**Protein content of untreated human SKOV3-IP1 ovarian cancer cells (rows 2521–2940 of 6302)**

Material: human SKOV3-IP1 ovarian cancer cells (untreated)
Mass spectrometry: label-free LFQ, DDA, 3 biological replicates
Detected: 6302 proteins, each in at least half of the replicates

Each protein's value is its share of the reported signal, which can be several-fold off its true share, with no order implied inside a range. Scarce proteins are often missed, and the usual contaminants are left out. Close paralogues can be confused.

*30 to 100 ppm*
AAAS
AAR2
ABHD12
ACAA1
ACADSB
ACY1
ADAM9
ADISSP
AFG2A
AGK
AIDA
AK6
AKAP8
AKR1C2
ANKRD17
ARF5
ARHGAP5
ARL1
ASCC1
ASH2L
ATAD2
ATP6V0C
BABAM2
BCR
BUB1B
C11orf98
C12orf57
CAPS
CASKIN2
CASP8
CBFB
CCDC86
CCDC88A
CDC23
CDC27
CDCA8
CDK7
CERT1
CFAP20
CHID1
CHMP2B
CHST14
CKAP2
CLCC1
CMSS1
CNOT2
CNPY3
COG5
COIL
COL12A1
COL18A1
COMMD8
COPS7A
COX6B1
CPT2
CREB1
CTNNBL1
CTR9
CTSL
CUL5
CUTA
CUX1
DAD1
DBT
DCPS
DCTPP1
DDX10
DHRS7
DHX37
DHX8
ELP3
ENOPH1
ESF1
EXOC5
F3
FANCD2
FCHO2
FDXR
FIP1L1
FN3KRP
FOXK1
FYCO1
GAA
GALNT7
GAR1
GBF1
GCC2
GINS3
GIT1
GIT2
GLTP
GOLGA2
GOLGA4
GOSR1
GRIPAP1
GSK3B
GTF2E2
GYS1
HACD2
HCCS
HDAC7
HGH1
HLA-B
HSPBP1
IDH3G
IGFBP3
IQCB1
KGD4
KIF11
KIF20A
KPNA1
LAMC2
LARP7
LARS2
LOXL2
LSM1
LUC7L
MAP3K2
MAP7D3
MAPK8
MARK2
MED15
MFF
MGLL
MMS19
MMUT
MRPL16
MRPL24
MRPL3
MRPS2
MRPS27
MSI2
NCK1
NCOR1
NDUFA12
NDUFA4
NDUFA5
NDUFA7
NDUFAF4
NDUFB5
NDUFS6
NEDD8
NELFA
NF2
NIBAN1
NMD3
NOB1
NOC3L
NOC4L
NPC2
NR2C2AP
NT5C3A
NT5E
NUBP2
OXA1L
OXSR1
PAK4
PARP14
PBRM1
PDZK1/PDZK1P1
PEF1
PELP1
PHAX
PHF3
PHF5A
PIK3C3
PIK3CA
PIK3R4
PIP4K2C
PLCD3
PLOD3
POLA1
PPM1F
PPP1R18
PPP1R9B
PPP4C
PPP4R1
PPP4R2
PPP6R1
PPP6R3
PPWD1
PRCP
PREB
PRIM2
PRKCA
PRKCI
PROSER2
PTER
PTGR2
PTP4A2
PUS1
PYCR1
PYCR3
QTRT1
RAB23
RAB32
RABEP2
RABGGTA
RAD21
RBBP6
RBM12B
RBM19
RBM34
RBPMS
RBX1
RFK
RHOT2
RNASEH2A
RNF2
RPE
RPRD2
RRP7A
RTCA
S100A1
SAMD4B
SBNO1
SF3B6
SH3GLB1
SLC38A2
SMAD4
SMPD4
SNTB2
SNX17
SOAT1
SPATS2
SPECC1L
SRSF4
STK24
STK39
STOM
STT3B
STUB1
SUGCT
SUPV3L1
SYPL1
SZRD1
TACC3
TACSTD2
TASOR
TAX1BP3
TBC1D9B
TDRD7
TEX10
TFIP11
THUMPD1
THUMPD3
TIMM13
TLN2
TMA7
TMED4
TMEM165
TMEM205
TMOD1
TOMM5
TPP1
TRNT1
TTC4
TUBA1A
UBE3A
UBL5
UBR5
UBXN7
UCHL3
UPF2
UROD
USP29
UTP6
VPS25
VPS45
WDR11
WDR75
WDR77
WIPF2
WIZ
WTAP
YAP1
YIPF5
ZC3H18
ZC3H7A
ZFYVE16

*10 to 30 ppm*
ACADM
ALDH16A1
APLP2
ARHGAP18
ARHGAP35
ARHGEF7
ARL2
ATP2B1
ATP6V1H
BAG5
BAIAP2L1
BAZ1A
BOD1L1
BOLA3
BRD2
C2orf69
CASP3
CCNT1
CDC20
CDK9
CDKN2AIPNL
CHAF1A
CHD1
CKS2
CLASP2
CLEC16A
COG7
CTSC
CWC15
DCAF13
DCAF7
DDX39A
DENND5B
DERA
DHCR7
DNAJC2
DNAJC5
DOCK10
EFL1
EHMT2
ELMO2
ERBIN
EXOC3
EXOSC7
FAF1
FAHD1
FAM136A
FAM162A
FNTA
FTO
GCLC
GNL3L
GOLGA5
GOPC
GPRC5C
HDGFL3
HEXA
HLA-G
HOOK1
ICMT
ISY1
KDM2A
KIF22
LAMA5
LLPH
LSG1
LSM3
MAEA
MAN2B1
MAP4K5
MAPKAPK2
MDC1
MED1
METTL3
MICU1
MPG
MRPL27
MRPL4
MRPL41
MRPL46
MRPS10
MRPS9
MRRF
MTCH1
NDUFS4
NELFCD
NF1
NOP16
NTPCR
PCLAF
PHLDA1
PITHD1
PLEKHA2
PNPLA6
POLE3
PPP1R21
PRPF38B
PRXL2A
PSME4
PTPN2
PVR
QNG1
RBM15
RFC1
RNF114
RTF2
RTN1
SACS
SCAF11
SCAF8
SDAD1
SEC11A
SLC25A4
SLC30A1
SORBS3
SPANXB1
STAT6
STRIP1
STRN4
STX12
SUMF2
TAP1
TIMM10
TIMM23/TIMM23B
TMBIM6
TNPO2
TP53BP2
TRA2A
TRIP6
TRMT1
TRMT1L
TRUB1
TXLNG
UBAP1
UPF3B
VPS52
XPO4
XRCC4
YTHDF1
ZC3H7B